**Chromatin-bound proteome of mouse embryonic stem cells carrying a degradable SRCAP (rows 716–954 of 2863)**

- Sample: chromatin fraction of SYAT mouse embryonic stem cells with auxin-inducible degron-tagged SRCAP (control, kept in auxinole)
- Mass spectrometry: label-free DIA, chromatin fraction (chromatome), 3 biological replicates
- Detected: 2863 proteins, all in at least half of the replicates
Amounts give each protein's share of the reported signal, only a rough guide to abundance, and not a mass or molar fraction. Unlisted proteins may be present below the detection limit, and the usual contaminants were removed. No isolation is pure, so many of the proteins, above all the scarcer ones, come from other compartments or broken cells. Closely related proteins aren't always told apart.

| rank | gene name | amount (ppm) | seen in | annotated in |
| --- | --- | --- | --- | --- |
| 716 | Snrpa | 63 | 3/3 | nucleus |
| 717 | Nosip | 63 | 3/3 | cytoplasm and nucleus |
| 718 | Utp23 | 63 | 3/3 | nucleus and nucleolus |
| 719 | Irf2bp2 | 63 | 3/3 | cytoplasm and nucleus |
| 720 | Nmt1 | 63 | 3/3 | cytoplasm and cytosol |
| 721 | Arid1b | 63 | 3/3 | nucleus |
| 722 | Mrto4 | 63 | 3/3 | nucleus and nucleolus |
| 723 | Zscan10 | 63 | 3/3 | nucleus |
| 724 | Custos | 63 | 3/3 | nucleus |
| 725 | Rest | 63 | 3/3 | nucleus and cytoplasm |
| 726 | Samd1 | 62 | 3/3 | nucleus and chromosome |
| 727 | Chaf1a | 62 | 3/3 | nucleus |
| 728 | Ess2 | 62 | 3/3 | nucleus |
| 729 | Sall1 | 62 | 3/3 | nucleus |
| 730 | Chd7 | 62 | 3/3 | nucleus |
| 731 | Trap1 | 62 | 3/3 | mitochondrion |
| 732 | Abcf2 | 62 | 3/3 |  |
| 733 | Nkapd1 | 62 | 3/3 |  |
| 734 | Chd9 | 62 | 3/3 | cytoplasm and nucleus |
| 735 | Prrc2c | 62 | 3/3 | cytoplasm and stress granule |
| 736 | Phrf1 | 62 | 3/3 |  |
| 737 | Znf687 | 61 | 3/3 | cytoplasm and nucleus |
| 738 | Rcor2 | 61 | 3/3 | nucleus |
| 739 | Ints12 | 61 | 3/3 | nucleus |
| 740 | Psmd11 | 61 | 2/3 |  |
| 741 | Tle4 | 61 | 3/3 | nucleus |
| 742 | Cwc25 | 61 | 3/3 | nucleus |
| 743 | Znf326 | 61 | 3/3 | nucleus |
| 744 | Igf2bp3 | 61 | 3/3 | nucleus and cytoplasm |
| 745 | Rbm6 | 60 | 3/3 |  |
| 746 | Hnrnpul1 | 60 | 3/3 | nucleus |
| 747 | Ythdf1 | 60 | 3/3 | cytoplasm and p-body |
| 748 | Hdgf | 60 | 3/3 | nucleus and cytoplasm |
| 749 | Meaf6 | 60 | 3/3 | nucleus and nucleolus |
| 750 | Ankrd11 | 60 | 3/3 | nucleus |
| 751 | Smpd4 | 60 | 3/3 | endoplasmic reticulum and Golgi |
| 752 | Lire1 | 59 | 3/3 | nucleus and nucleolus |
| 753 | Pak4 | 59 | 3/3 | cytoplasm |
| 754 | Kif2a | 59 | 3/3 | cytoplasm and cytoskeleton |
| 755 | Smchd1 | 59 | 3/3 | chromosome |
| 756 | Tecr | 59 | 3/3 | endoplasmic reticulum |
| 757 | Camsap3 | 59 | 3/3 | cytoplasm and cytoskeleton |
| 758 | Taf15 | 59 | 3/3 |  |
| 759 | Smu1 | 59 | 3/3 | cytoplasm and nucleus |
| 760 | Emsy | 58 | 3/3 | nucleus |
| 761 | Sap130 | 58 | 3/3 | nucleus |
| 762 | Resf1 | 58 | 3/3 | nucleus |
| 763 | Yeats2 | 58 | 3/3 | nucleus |
| 764 | Crebbp | 58 | 3/3 | cytoplasm and nucleus |
| 765 | Eef2 | 58 | 3/3 | cytoplasm and nucleus |
| 766 | Gtse1 | 57 | 3/3 | cytoplasm and cytoskeleton |
| 767 | Rfc2 | 57 | 3/3 | nucleus |
| 768 | Nelfb | 57 | 3/3 | nucleus |
| 769 | Nufip2 | 57 | 3/3 | nucleus and cytoplasm |
| 770 | Nusap1 | 57 | 3/3 | cytoplasm and nucleus |
| 771 | Zfp617 | 57 | 3/3 |  |
| 772 | Nedd4 | 57 | 3/3 | cytoplasm and nucleus |
| 773 | Ctcf | 57 | 3/3 | nucleus and nucleoplasm |
| 774 | Sf3b6 | 57 | 3/3 | nucleus |
| 775 | Ybx3 | 57 | 3/3 | cytoplasm and nucleus |
| 776 | Qki | 57 | 3/3 | cytoplasm and nucleus |
| 777 | Tubb4b | 56 | 3/3 | cytoplasm and cytoskeleton |
| 778 | Hirip3 | 56 | 3/3 | nucleus |
| 779 | Cggbp1 | 56 | 3/3 | nucleus |
| 780 | Mtrex | 56 | 3/3 | nucleus and nucleoplasm |
| 781 | Max | 56 | 3/3 | nucleus and cell projection |
| 782 | Fam133b | 56 | 3/3 |  |
| 783 | Ash2l | 56 | 3/3 | nucleus |
| 784 | Zfc3h1 | 56 | 3/3 |  |
| 785 | Bcor | 55 | 3/3 | nucleus |
| 786 | Ep400 | 55 | 3/3 | nucleus |
| 787 | Hspa5 | 55 | 3/3 | endoplasmic reticulum and melanosome |
| 788 | Ctnnbl1 | 55 | 3/3 | nucleus |
| 789 | Tfe3 | 55 | 3/3 | cytoplasm and cytosol |
| 790 | Rps21 | 55 | 3/3 | cytoplasm and cytosol |
| 791 | Caap1 | 55 | 3/3 |  |
| 792 | Ptbp2 | 54 | 3/3 | nucleus |
| 793 | Atad2b | 54 | 3/3 |  |
| 794 | Cecr2 | 54 | 3/3 | nucleus |
| 795 | Brpf1 | 54 | 3/3 | nucleus and chromosome |
| 796 | Apex1 | 54 | 3/3 | nucleus and nucleolus |
| 797 | Etf1 | 54 | 3/3 | cytoplasm |
| 798 | Clk4 | 54 | 3/3 | nucleus |
| 799 | Wdr3 | 54 | 3/3 | nucleus and nucleolus |
| 800 | Tex10 | 54 | 3/3 | nucleus and nucleolus |
| 801 | Kif18b | 54 | 3/3 | nucleus and cytoplasm |
| 802 | Kifc1 | 53 | 3/3 | nucleus and cytoplasm |
| 803 | Zfp217 | 53 | 3/3 |  |
| 804 | Tma16 | 53 | 3/3 | nucleus |
| 805 | Hmgb2 | 53 | 3/3 | nucleus and chromosome |
| 806 | Actl6a | 53 | 3/3 | nucleus |
| 807 | Mcm2 | 53 | 3/3 | nucleus and chromosome |
| 808 | Prr12 | 53 | 3/3 | nucleus and postsynaptic density |
| 809 | Hspa9 | 53 | 3/3 | mitochondrion and nucleus |
| 810 | Ctdspl2 | 53 | 3/3 |  |
| 811 | Hmg20a | 53 | 3/3 | nucleus |
| 812 | Pum1 | 53 | 3/3 | cytoplasm and p-body |
| 813 | Cactin | 52 | 3/3 | nucleus and cytoplasm |
| 814 | Smarcc2 | 52 | 3/3 | nucleus |
| 815 | Gigyf2 | 52 | 3/3 |  |
| 816 | Rps29 | 52 | 3/3 | cytoplasm and cytosol |
| 817 | Cdca2 | 52 | 3/3 | nucleus |
| 818 | Cul4b | 52 | 3/3 | cytoplasm and nucleus |
| 819 | Ahnak | 52 | 3/3 |  |
| 820 | Ino80 | 52 | 3/3 | cytoplasm and nucleus |
| 821 | Pno1 | 52 | 3/3 | nucleus and nucleolus |
| 822 | Q9D937 | 52 | 3/3 |  |
| 823 | Znf518b | 52 | 3/3 | nucleus |
| 824 | Nelfe | 52 | 3/3 | nucleus and chromosome |
| 825 | Terf1 | 51 | 3/3 | nucleus and chromosome |
| 826 | Ckap5 | 51 | 3/3 | cytoplasm and cytoskeleton |
| 827 | Ddx47 | 51 | 3/3 | nucleus and nucleolus |
| 828 | Dhx38 | 51 | 3/3 |  |
| 829 | Pa2g4 | 51 | 3/3 | cytoplasm and nucleus |
| 830 | Polr1e | 51 | 3/3 | nucleus and nucleolus |
| 831 | Gtf3c1 | 51 | 3/3 | nucleus |
| 832 | Rsrc1 | 51 | 3/3 | nucleus and cytoplasm |
| 833 | Phf14 | 51 | 3/3 | nucleus and chromosome |
| 834 | Mis18bp1 | 50 | 3/3 | nucleus and chromosome |
| 835 | Pwp1 | 50 | 3/3 | nucleus and nucleolus |
| 836 | Rnf2 | 50 | 3/3 | nucleus and cytoplasm |
| 837 | Kat6b | 50 | 3/3 | nucleus |
| 838 | Foxh1 | 50 | 3/3 | nucleus |
| 839 | Gse1 | 50 | 3/3 |  |
| 840 | Blm | 50 | 3/3 | nucleus |
| 841 | Slu7 | 50 | 3/3 | nucleus and cytoplasm |
| 842 | Anln | 50 | 3/3 | nucleus and cytoplasm |
| 843 | Rybp | 50 | 3/3 | nucleus and cytoplasm |
| 844 | Ing3 | 49 | 3/3 | nucleus |
| 845 | Sec61b | 49 | 3/3 | endoplasmic reticulum |
| 846 | Mov10 | 49 | 3/3 | cytoplasm and p-body |
| 847 | Znf609 | 49 | 3/3 | nucleus |
| 848 | Itsn1 | 49 | 3/3 | endomembrane system and synapse |
| 849 | Eif5a | 49 | 3/3 | cytoplasm and nucleus |
| 850 | Nbn | 49 | 3/3 | nucleus and chromosome |
| 851 | Rtf1 | 48 | 3/3 | nucleus and nucleoplasm |
| 852 | Snrpe | 48 | 3/3 | cytoplasm and cytosol |
| 853 | Srek1 | 48 | 3/3 | nucleus |
| 854 | Nob1 | 48 | 3/3 | nucleus |
| 855 | Rbm3 | 48 | 3/3 | nucleus and cytoplasm |
| 856 | Tial1 | 48 | 3/3 | nucleus and cytoplasm |
| 857 | Rbpms2 | 48 | 3/3 | cytoplasm and nucleus |
| 858 | Sap30bp | 48 | 3/3 | nucleus |
| 859 | Zfhx3 | 48 | 3/3 | nucleus and cytoplasm |
| 860 | Larp7 | 48 | 3/3 | nucleus and nucleoplasm |
| 861 | Rbm42 | 48 | 3/3 | nucleus and cytoplasm |
| 862 | Zcchc9 | 47 | 3/3 | nucleus and nucleolus |
| 863 | Ovol1 | 47 | 3/3 | nucleus |
| 864 | Ubn2 | 47 | 3/3 |  |
| 865 | Cwf19l2 | 47 | 3/3 |  |
| 866 | Smarcd1 | 47 | 3/3 | nucleus |
| 867 | Cenpt | 47 | 3/3 | nucleus and chromosome |
| 868 | Tent4b | 47 | 3/3 | nucleus and nucleolus |
| 869 | Dnajc8 | 46 | 3/3 | nucleus |
| 870 | Rnf169 | 46 | 3/3 | chromosome and nucleus |
| 871 | Zfp101 | 46 | 3/3 |  |
| 872 | Brd3 | 46 | 3/3 | nucleus and chromosome |
| 873 | Ppil4 | 46 | 3/3 | nucleus |
| 874 | Ddx41 | 46 | 3/3 | nucleus and cytoplasm |
| 875 | Paxip1 | 46 | 3/3 | nucleus and chromosome |
| 876 | Fxr1 | 46 | 3/3 | cytoplasm and cytoplasmic ribonucleoprotein granule |
| 877 | Adnp2 | 46 | 3/3 | nucleus |
| 878 | Cdk9 | 46 | 3/3 | nucleus and cytoplasm |
| 879 | Pinx1 | 46 | 3/3 | nucleus and nucleolus |
| 880 | Rangap1 | 45 | 3/3 | cytoplasm and nucleus |
| 881 | Eif4enif1 | 45 | 3/3 | cytoplasm and nucleus |
| 882 | Smarcd2 | 45 | 3/3 | nucleus |
| 883 | Kmt2d | 45 | 3/3 | nucleus |
| 884 | Diaph3 | 45 | 3/3 | cytoplasm and nucleus |
| 885 | Wdr5 | 45 | 3/3 | nucleus |
| 886 | Clk1 | 45 | 3/3 | nucleus |
| 887 | 3110082I17Rik | 45 | 3/3 |  |
| 888 | Pphln1 | 45 | 3/3 | nucleus and cytoplasm |
| 889 | Rps17 | 45 | 3/3 | cytoplasm and nucleus |
| 890 | Taf3 | 45 | 3/3 | nucleus |
| 891 | Zic3 | 44 | 3/3 | nucleus and cytoplasm |
| 892 | Tra2b | 44 | 3/3 | nucleus |
| 893 | Eif2s1 | 44 | 3/3 | cytoplasm and stress granule |
| 894 | Ppie | 44 | 3/3 | nucleus |
| 895 | Polr1b | 44 | 3/3 | nucleus and nucleolus |
| 896 | Tbl3 | 44 | 3/3 | nucleus and nucleolus |
| 897 | Nes | 44 | 3/3 |  |
| 898 | Gtf2i | 44 | 3/3 | cytoplasm and nucleus |
| 899 | Tsr1 | 44 | 3/3 | nucleus and nucleolus |
| 900 | Zfp978 | 44 | 3/3 |  |
| 901 | Setd5 | 44 | 3/3 | nucleus and chromosome |
| 902 | Bacc1 | 44 | 3/3 | nucleus |
| 903 | Srbd1 | 44 | 3/3 |  |
| 904 | Ccdc124 | 43 | 3/3 | cytoplasm and cytoskeleton |
| 905 | Wapl | 43 | 3/3 | nucleus and chromosome |
| 906 | Npat | 43 | 3/3 | nucleus |
| 907 | Wars1 | 43 | 3/3 | cytoplasm |
| 908 | Lemd3 | 43 | 3/3 | nucleus |
| 909 | Tcea3 | 43 | 3/3 | nucleus |
| 910 | Ints6 | 43 | 3/3 | nucleus and chromosome |
| 911 | Xab2 | 43 | 3/3 | nucleus |
| 912 | Lpin1 | 43 | 2/3 | mitochondrion and cytoplasm |
| 913 | Gpatch11 | 43 | 3/3 | chromosome and centromere |
| 914 | Suds3 | 43 | 3/3 | nucleus |
| 915 | Eif2a | 43 | 3/3 |  |
| 916 | Trim71 | 42 | 3/3 | cytoplasm and p-body |
| 917 | Cdca7 | 42 | 3/3 | nucleus and cytoplasm |
| 918 | Atxn2l | 42 | 3/3 | membrane and cytoplasm |
| 919 | Srsf4 | 42 | 3/3 | nucleus |
| 920 | Nup133 | 42 | 3/3 | nucleus and nuclear pore complex |
| 921 | Eef1g | 42 | 3/3 |  |
| 922 | Brd8 | 42 | 3/3 | nucleus |
| 923 | Mybl2 | 42 | 3/3 | nucleus |
| 924 | Trim24 | 42 | 3/3 | nucleus and cytoplasm |
| 925 | Cep192 | 42 | 3/3 |  |
| 926 | Kdm2b | 42 | 3/3 | nucleus and nucleolus |
| 927 | Tada3 | 42 | 3/3 | nucleus |
| 928 | Map4 | 42 | 3/3 | cytoplasm and cytoskeleton |
| 929 | Tmem131 | 42 | 3/3 | membrane |
| 930 | Ddx20 | 42 | 3/3 | cytoplasm and nucleus |
| 931 | Tmem201 | 42 | 3/3 | nucleus |
| 932 | Pelp1 | 42 | 3/3 | nucleus and nucleolus |
| 933 | Sugp1 | 42 | 3/3 | nucleus |
| 934 | Fbrsl1 | 41 | 3/3 |  |
| 935 | Hexim1 | 41 | 3/3 | nucleus and cytoplasm |
| 936 | Tln2 | 41 | 3/3 | cytoplasm and cell junction |
| 937 | Polr2e | 41 | 3/3 | nucleus and nucleolus |
| 938 | Arglu1 | 41 | 3/3 | nucleus and chromosome |
| 939 | Cbll1 | 41 | 3/3 | nucleus and nucleoplasm |
| 940 | Snrpb/Snrpn | 41 | 3/3 | cytoplasm and cytosol |
| 941 | Myo1c | 41 | 3/3 | cytoplasm and nucleus |
| 942 | Frg1 | 41 | 3/3 | nucleus and cajal body |
| 943 | Tet2 | 41 | 3/3 | nucleus and chromosome |
| 944 | Mark2 | 41 | 3/3 | cell membrane and lateral cell membrane |
| 945 | Cenpq | 41 | 3/3 | nucleus and chromosome |
| 946 | Cmss1 | 41 | 3/3 |  |
| 947 | Gpatch8 | 41 | 3/3 |  |
| 948 | Eif4h | 41 | 3/3 | cytoplasm and perinuclear region |
| 949 | Rbbp4 | 41 | 3/3 | nucleus and chromosome |
| 950 | Sde2 | 41 | 3/3 | nucleus and cytoplasm |
| 951 | Ilf2 | 41 | 3/3 | nucleus and nucleolus |
| 952 | Mcm10 | 40 | 3/3 | nucleus |
| 953 | Hnrnpll | 40 | 3/3 |  |
| 954 | Eif3a | 40 | 3/3 | cytoplasm and cytoskeleton |